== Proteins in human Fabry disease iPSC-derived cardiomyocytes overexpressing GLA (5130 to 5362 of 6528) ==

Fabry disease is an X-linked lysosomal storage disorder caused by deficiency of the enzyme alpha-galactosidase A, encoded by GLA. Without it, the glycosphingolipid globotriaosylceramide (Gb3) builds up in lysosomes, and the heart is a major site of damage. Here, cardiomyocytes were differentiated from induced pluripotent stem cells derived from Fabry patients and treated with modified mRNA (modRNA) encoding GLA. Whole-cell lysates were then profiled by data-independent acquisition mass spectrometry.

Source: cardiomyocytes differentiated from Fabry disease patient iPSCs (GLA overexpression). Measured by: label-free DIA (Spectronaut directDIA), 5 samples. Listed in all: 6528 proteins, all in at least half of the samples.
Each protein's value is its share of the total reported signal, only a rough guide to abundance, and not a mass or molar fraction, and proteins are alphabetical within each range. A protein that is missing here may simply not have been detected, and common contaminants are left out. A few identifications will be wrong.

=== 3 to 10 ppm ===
- ABCD4 (Lysosomal cobalamin transporter ABCD4)
- ABT1 (Activator of basal transcription 1)
- ACAD11 (Acyl-CoA dehydrogenase family member 11)
- ACAP2 (Arf-GAP with coiled-coil, ANK repeat and PH domain-containing protein 2)
- ACOX2 (Peroxisomal acyl-coenzyme A oxidase 2)
- ADCY6 (Adenylate cyclase type 6)
- ADISSP (Adipose-secreted signaling protein)
- AGO3 (Protein argonaute-3)
- AKAP9 (A-kinase anchor protein 9)
- AKT3 (RAC-gamma serine/threonine-protein kinase)
- ALDH5A1 (Succinate-semialdehyde dehydrogenase, mitochondrial)
- ALDOB (Fructose-bisphosphate aldolase B)
- ALKBH4 (Alpha-ketoglutarate-dependent dioxygenase alkB homolog 4)
- ALS2 (Alsin)
- AMT (Aminomethyltransferase, mitochondrial)
- ANKRD28 (Serine/threonine-protein phosphatase 6 regulatory ankyrin repeat subunit A)
- AQP1 (Aquaporin-1)
- ARHGAP23 (Rho GTPase-activating protein 23)
- ATP1A2 (Sodium/potassium-transporting ATPase subunit alpha-2)
- BAG4 (BAG family molecular chaperone regulator 4)
- BPTF (Nucleosome-remodeling factor subunit BPTF)
- BRMS1L (Breast cancer metastasis-suppressor 1-like protein)
- BTN2A1 (Butyrophilin subfamily 2 member A1)
- C2CD5 (C2 domain-containing protein 5)
- CAPN5 (Calpain-5)
- CASTOR2 (Cytosolic arginine sensor for mTORC1 subunit 2)
- CBLL1 (E3 ubiquitin-protein ligase Hakai)
- CBR4 (3-oxoacyl-[acyl-carrier-protein] reductase)
- CCDC127 (Coiled-coil domain-containing protein 127)
- CDK17 (Cyclin-dependent kinase 17)
- CFAP36 (Cilia- and flagella-associated protein 36)
- CHD1L (Chromodomain-helicase-DNA-binding protein 1-like)
- CHST12 (Carbohydrate sulfotransferase 12)
- CHUK (Inhibitor of nuclear factor kappa-B kinase subunit alpha)
- CIB1 (Calcium and integrin-binding protein 1)
- CILP (Cartilage intermediate layer protein 1)
- CIP2A (Protein CIP2A)
- CKS1B (Cyclin-dependent kinases regulatory subunit 1)
- COX11 (Cytochrome c oxidase assembly protein COX11, mitochondrial)
- COX14 (Cytochrome c oxidase assembly protein COX14)
- CSGALNACT2 (Chondroitin sulfate N-acetylgalactosaminyltransferase 2)
- CST3 (Cystatin-C)
- CTDP1 (RNA polymerase II subunit A C-terminal domain phosphatase)
- CWC27 (Spliceosome-associated protein CWC27 homolog)
- CYP1B1 (Cytochrome P450 1B1)
- D2HGDH (D-2-hydroxyglutarate dehydrogenase, mitochondrial)
- DAAM2 (Disheveled-associated activator of morphogenesis 2)
- DCAF5 (DDB1- and CUL4-associated factor 5)
- DCP1B (mRNA-decapping enzyme 1B)
- DDX51 (ATP-dependent RNA helicase DDX51)
- DDX56 (Probable ATP-dependent RNA helicase DDX56)
- DGUOK (Deoxyguanosine kinase, mitochondrial)
- DHPS (Deoxyhypusine synthase)
- DMAP1 (DNA methyltransferase 1-associated protein 1)
- DPH1 (2-(3-amino-3-carboxypropyl)histidine synthase subunit 1)
- DTD2 (D-aminoacyl-tRNA deacylase 2)
- EHHADH (Peroxisomal bifunctional enzyme)
- EIF2AK4 (eIF-2-alpha kinase GCN2)
- EIF2D (Eukaryotic translation initiation factor 2D)
- ENC1 (Ectoderm-neural cortex protein 1)
- EPHB3 (Ephrin type-B receptor 3)
- ESRRA (Steroid hormone receptor ERR1)
- ESS2 (Splicing factor ESS-2 homolog)
- ETV6 (Transcription factor ETV6)
- EXTL2 (Exostosin-like 2)
- FADS3 (Fatty acid desaturase 3)
- FAM118A (Protein FAM118A)
- FAM118B (Protein FAM118B)
- FAM177A1 (Protein FAM177A1)
- FAM20B (Glycosaminoglycan xylosylkinase)
- FAM210A (Protein FAM210A)
- FASTKD2 (FAST kinase domain-containing protein 2, mitochondrial)
- FASTKD5 (FAST kinase domain-containing protein 5, mitochondrial)
- FAT4 (Protocadherin Fat 4)
- FBLN5 (Fibulin-5)
- FBXL18 (F-box/LRR-repeat protein 18)
- FGD4 (FYVE, RhoGEF and PH domain-containing protein 4)
- FHOD1 (FH1/FH2 domain-containing protein 1)
- FREM2 (FRAS1-related extracellular matrix protein 2)
- FSTL3 (Follistatin-related protein 3)
- GALNT16 (Polypeptide N-acetylgalactosaminyltransferase 16)
- GAS2 (Growth arrest-specific protein 2)
- GGA3 (ADP-ribosylation factor-binding protein GGA3)
- GK (Glycerol kinase)
- GNL2 (Nucleolar GTP-binding protein 2)
- GPALPP1 (GPALPP motifs-containing protein 1)
- GRAMD4 (GRAM domain-containing protein 4)
- GSTM4 (Glutathione S-transferase Mu 4)
- GTF2H2/GTF2H2C (General transcription factor IIH subunit 2)
- HAAO (3-hydroxyanthranilate 3,4-dioxygenase)
- HACD2 (Very-long-chain (3R)-3-hydroxyacyl-CoA dehydratase 2)
- HMGCS2 (Hydroxymethylglutaryl-CoA synthase, mitochondrial)
- HPS5 (BLOC-2 complex member HPS5)
- IGFBP3 (Insulin-like growth factor-binding protein 3)
- IGSF3 (Immunoglobulin superfamily member 3)
- INIP (SOSS complex subunit C)
- INPP4A (Inositol polyphosphate-4-phosphatase type I A)
- INTS2 (Integrator complex subunit 2)
- IREB2 (Iron-responsive element-binding protein 2)
- ISG20L2 (Interferon-stimulated 20 kDa exonuclease-like 2)
- ITPR2 (Inositol 1,4,5-trisphosphate-gated calcium channel ITPR2)
- KCTD10 (BTB/POZ domain-containing adapter for CUL3-mediated RhoA degradation protein 3)
- KHDC4 (KH homology domain-containing protein 4)
- KHNYN (Protein KHNYN)
- KIF13B (Kinesin-like protein KIF13B)
- KIN (DNA/RNA-binding protein KIN17)
- KRI1 (Protein KRI1 homolog)
- LEFTY2 (Left-right determination factor 2)
- LIN28A (Protein lin-28 homolog A)
- MAEA (E3 ubiquitin-protein transferase MAEA)
- MAP2K6 (Dual specificity mitogen-activated protein kinase kinase 6)
- METTL14 (N(6)-adenosine-methyltransferase non-catalytic subunit METTL14)
- MIB2 (E3 ubiquitin-protein ligase MIB2)
- MLH1 (DNA mismatch repair protein Mlh1)
- MRGBP (MRG/MORF4L-binding protein)
- MRM1 (rRNA methyltransferase 1, mitochondrial)
- MRPS18A (Large ribosomal subunit protein mL66)
- MSH3 (DNA mismatch repair protein Msh3)
- MTSS2 (Protein MTSS 2)
- MTUS2 (Microtubule-associated tumor suppressor candidate 2)
- NDUFV3 (NADH dehydrogenase [ubiquinone] flavoprotein 3, mitochondrial)
- NEK3 (Serine/threonine-protein kinase Nek3)
- NGFR (Tumor necrosis factor receptor superfamily member 16)
- NGLY1 (Peptide-N(4)-(N-acetyl-beta-glucosaminyl)asparagine amidase)
- NMT2 (Glycylpeptide N-tetradecanoyltransferase 2)
- NQO1 (NAD(P)H dehydrogenase [quinone] 1)
- NUDT15 (Nucleotide triphosphate diphosphatase NUDT15)
- NUDT8 (Mitochondrial coenzyme A diphosphatase NUDT8)
- OGDHL (2-oxoglutarate dehydrogenase-like, mitochondrial)
- OLFML3 (Olfactomedin-like protein 3)
- OSBPL1A (Oxysterol-binding protein-related protein 1)
- PEAK1 (Inactive tyrosine-protein kinase PEAK1)
- PIGG (GPI ethanolamine phosphate transferase 2, catalytic subunit)
- PIK3C2A (Phosphatidylinositol 4-phosphate 3-kinase C2 domain-containing subunit alpha)
- PIK3R1 (Phosphatidylinositol 3-kinase regulatory subunit alpha)
- PIKFYVE (1-phosphatidylinositol 3-phosphate 5-kinase)
- PISD (Phosphatidylserine decarboxylase proenzyme, mitochondrial)
- PLD1 (Phospholipase D1)
- PLTP (Phospholipid transfer protein)
- PLXNB1 (Plexin-B1)
- POP1 (Ribonucleases P/MRP protein subunit POP1)
- PPP3CC (Serine/threonine-protein phosphatase 2B catalytic subunit gamma isoform)
- PRIM2 (DNA primase large subunit)
- PRKD2 (Serine/threonine-protein kinase D2)
- PSMG3 (Proteasome assembly chaperone 3)
- PSMG4 (Proteasome assembly chaperone 4)
- PTN (Pleiotrophin)
- PTPN21 (Tyrosine-protein phosphatase non-receptor type 21)
- PTPRG (Receptor-type tyrosine-protein phosphatase gamma)
- PUM3 (Pumilio homolog 3)
- PWWP2A (PWWP domain-containing protein 2A)
- RAB9B (Ras-related protein Rab-9B)
- RBBP6 (E3 ubiquitin-protein ligase RBBP6)
- RBKS (Ribokinase)
- RBM19 (Probable RNA-binding protein 19)
- RBM28 (RNA-binding protein 28)
- RCC1L (RCC1-like G exchanging factor-like protein)
- RCOR3 (REST corepressor 3)
- RNASEL (2-5A-dependent ribonuclease)
- RND3 (Rho-related GTP-binding protein RhoE)
- RNF123 (E3 ubiquitin-protein ligase RNF123)
- RNF25 (E3 ubiquitin-protein ligase RNF25)
- RPF1 (Ribosome production factor 1)
- RPS6KB2 (Ribosomal protein S6 kinase beta-2)
- RPTOR (Regulatory-associated protein of mTOR)
- RRAGC (Ras-related GTP-binding protein C)
- RXRB (Retinoic acid receptor RXR-beta)
- S100A8 (Protein S100-A8)
- SASH1 (SAM and SH3 domain-containing protein 1)
- SCUBE3 (Signal peptide, CUB and EGF-like domain-containing protein 3)
- SCYL3 (Protein-associating with the carboxyl-terminal domain of ezrin)
- SDC4 (Syndecan-4)
- SDE2 (Splicing regulator SDE2)
- SDK2 (Protein sidekick-2)
- SEMA3A (Semaphorin-3A)
- SFXN2 (Sideroflexin-2)
- SH2D4A (SH2 domain-containing protein 4A)
- SHB (SH2 domain-containing adapter protein B)
- SIRT1 (NAD-dependent protein deacetylase sirtuin-1)
- SLC25A40 (Mitochondrial glutathione transporter SLC25A40)
- SLC27A3 (Long-chain fatty acid transport protein 3)
- SLC36A1 (Proton-coupled amino acid transporter 1)
- SLC38A1 (Sodium-coupled neutral amino acid symporter 1)
- SLC46A3 (Lysosomal proton-coupled steroid conjugate and bile acid symporter SLC46A3)
- SLIT2 (Slit homolog 2 protein)
- SLU7 (Pre-mRNA-splicing factor SLU7)
- SMAP (Small acidic protein)
- SMYD2 (N-lysine methyltransferase SMYD2)
- SOS1 (Son of sevenless homolog 1)
- SPINT2 (Kunitz-type protease inhibitor 2)
- SRBD1 (S1 RNA-binding domain-containing protein 1)
- STARD10 (START domain-containing protein 10)
- STAT6 (Signal transducer and activator of transcription 6)
- STK11IP (Serine/threonine-protein kinase 11-interacting protein)
- STK17B (Serine/threonine-protein kinase 17B)
- SUMF1 (Formylglycine-generating enzyme)
- TAF10 (Transcription initiation factor TFIID subunit 10)
- TAF6 (Transcription initiation factor TFIID subunit 6)
- TBC1D2B (TBC1 domain family member 2B)
- TBCK (TBC domain-containing protein kinase-like protein)
- TBL3 (Transducin beta-like protein 3)
- TCAP (Telethonin)
- TEK (Angiopoietin-1 receptor)
- TGFB1 (Transforming growth factor beta-1 proprotein)
- TGFBRAP1 (Transforming growth factor-beta receptor-associated protein 1)
- TJAP1 (Tight junction-associated protein 1)
- TLK2 (Serine/threonine-protein kinase tousled-like 2)
- TMF1 (TATA element modulatory factor)
- TMPPE (Transmembrane protein with metallophosphoesterase domain)
- TOP2A (DNA topoisomerase 2-alpha)
- TRAPPC10 (Trafficking protein particle complex subunit 10)
- TRAPPC11 (Trafficking protein particle complex subunit 11)
- TRIM24 (Transcription intermediary factor 1-alpha)
- TRIM27 (Zinc finger protein RFP)
- TRIM65 (E3 ubiquitin-protein ligase TRIM65)
- TSPAN6 (Tetraspanin-6)
- TSTD1 (Thiosulfate:glutathione sulfurtransferase)
- TTC7B (Tetratricopeptide repeat protein 7B)
- TTF2 (Transcription termination factor 2)
- UBR2 (E3 ubiquitin-protein ligase UBR2)
- USP33 (Ubiquitin carboxyl-terminal hydrolase 33)
- USP40 (Ubiquitin carboxyl-terminal hydrolase 40)
- WAPL (Wings apart-like protein homolog)
- WDR46 (WD repeat-containing protein 46)
- WRAP53 (Telomerase Cajal body protein 1)
- YOD1 (Ubiquitin thioesterase OTU1)
- YTHDC2 (3'-5' RNA helicase YTHDC2)
- ZC3H18 (Zinc finger CCCH domain-containing protein 18)
- ZFAND1 (AN1-type zinc finger protein 1)
- ZFAND6 (AN1-type zinc finger protein 6)
- ZFP36L1 (mRNA decay activator protein ZFP36L1)
- ZFYVE19 (Abscission/NoCut checkpoint regulator)
- ZMYND8 (MYND-type zinc finger-containing chromatin reader ZMYND8)